Tead3 Transcriptional enhancer factor TEF-5, Mus musculus

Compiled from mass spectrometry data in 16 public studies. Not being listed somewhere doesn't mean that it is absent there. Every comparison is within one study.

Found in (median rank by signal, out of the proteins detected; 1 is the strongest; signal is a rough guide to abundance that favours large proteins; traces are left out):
• Hepa 1-6 cells: no. 2300 of 7800 (1 study)
• mIMCD3 cells: no. 2700 of 5400 (1 study)
• embryonic fibroblasts: no. 3600 of 8000 (4 studies, 2600 to 5000)
• kidney glomerulus: no. 3900 of 8800 (1 study)
• kidney medullary cells: no. 2900 of 4200 (1 study)
• colon: no. 4200 of 8700 (2 studies, 2700 to 5700)
• glomeruli: no. 6700 of 9700 (1 study)

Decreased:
• decellularized extracellular matrix of colon from mice | DSS colitis day 38 vs healthy | 2.3-fold (n=5)
• decellularized extracellular matrix of colon from mice | DSS colitis day 80 vs healthy | 2.5-fold (n=5)
• kidney of C57BL/6J mice | 4 weeks vs 1 week of age | quantified only in 1 week (n=10)
• mouse kidney medullary (KM) cells | ethanol vs untreated, in Bbs4 knockout cells | quantified only in Bbs4 KO untreated (n=3)

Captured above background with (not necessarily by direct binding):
• TurboID streptavidin pull-downs from mouse embryonic fibroblast cells | TurboID pull-down vs general negative control | 5.2-fold (n=5)
• anti-FLAG pull-downs from conditionally immortalized mouse podocytes (hsMPs) expressing 3XFLAG-tagged protein | 3XFLAG-YAP pull-down vs 3XFLAG-Ruby pull-down | quantified only in YAP bait (n=5)
• anti-FLAG pull-downs from conditionally immortalized mouse podocytes (hsMPs) expressing 3XFLAG-tagged protein | 3XFLAG-TAZ pull-down vs 3XFLAG-Ruby pull-down | quantified only in TAZ bait (n=5)

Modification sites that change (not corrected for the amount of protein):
• S148 phosphorylation (P70210): mouse 3T3-L1 adipocytes differentiated in culture | insulin (100 nM, 10 min) vs no insulin, in control cells | 2.2-fold higher (n=6)
• S148 phosphorylation (P70210): mouse 3T3-L1 adipocytes differentiated in culture | insulin (100 nM, 10 min) vs no insulin, in dexamethasone-treated cells | 2.1-fold higher (n=4)
• S148 phosphorylation (P70210): mouse 3T3-L1 adipocytes differentiated in culture | insulin (100 nM, 10 min) vs no insulin, in MPQ-treated cells | 2.1-fold higher (n=4)
• S148 phosphorylation (P70210): mouse 3T3-L1 adipocytes differentiated in culture | chronic insulin vs untreated, both insulin-stimulated | 2.9-fold lower (n=4)